== TFAP2D, Transcription factor AP-2-delta, Homo sapiens ==

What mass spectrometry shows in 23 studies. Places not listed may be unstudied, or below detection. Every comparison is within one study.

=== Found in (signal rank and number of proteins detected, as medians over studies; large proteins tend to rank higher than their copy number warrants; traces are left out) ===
- skin organoid epidermis — #920 of 7100 (1 study)
- OE19 cells — #1000 of 3200 (1 study)
- nasal mucosa — #1700 of 4000 (1 study)
- melanoma — #2100 of 6100 (2 studies, 1800 to 2400)
- SK-MEL-28 cells — #1500 of 3100 (1 study)
- BT-20 cells — #2000 of 4000 (1 study)
- 22Rv1 cells — #2300 of 4900 (3 studies, 2100 to 4200)
- HaCaT cells — #2200 of 3900 (1 study)
- N/TERT-1 keratinocytes — #3500 of 6900 (1 study)
- SK-MEL-2 cells — #3800 of 8000 (1 study)
- NCI-H2030 cells — #4200 of 7900 (1 study)
- gastric cancer cell lines — #4300 of 7500 (1 study)
- A431 cells — #4900 of 7900 (1 study)
- SK-N-BE(2) cells — #5000 of 7600 (1 study)
- prostate cancer cells — #5800 of 9600 (1 study)
- BLM cells — #5200 of 7700 (1 study)
- induced pluripotent stem cells — #5300 of 7900 (1 study)

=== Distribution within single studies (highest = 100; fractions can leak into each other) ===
- MCF7 cells 100, NCI-H2030 cells 86, A431 cells 60, BLM cells 56, down to LPS141 cells 15

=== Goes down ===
- pan-cytokeratin-positive keratinocytes laser-microdissected from FFPE skin biopsies of people | toxic epidermal necrolysis vs healthy skin | 1.6x (n=5)
- human MCF10A cells | TGF-β1 (10 days) vs untreated | 1.8x (n=2)

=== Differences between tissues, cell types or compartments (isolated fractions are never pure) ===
- Homo sapiens foreskin fibroblasts | nuclear vs cytoplasmic fraction, mock-infected | 5.9x higher (n=3)
- Homo sapiens iPSC-derived cortical neurons | neurites vs somata, wild-type ZNF804A | 5.1x lower (n=5)

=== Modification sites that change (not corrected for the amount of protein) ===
- T230 phosphorylation (Q7Z6R9): human MIA PaCa-2 pancreatic cancer cells | MRTX1257 (24 h) vs DMSO | 4.1x higher (n=4)
- T230 phosphorylation (Q7Z6R9): human pancreatic ductal adenocarcinoma cells | copanlisib (24 h) vs vehicle control (24 h) | 4.5x higher (n=3)
- T230 phosphorylation (Q7Z6R9): human pancreatic ductal adenocarcinoma cells | copanlisib plus subasumstat (24 h) vs vehicle control (24 h) | 4.3x higher (n=3)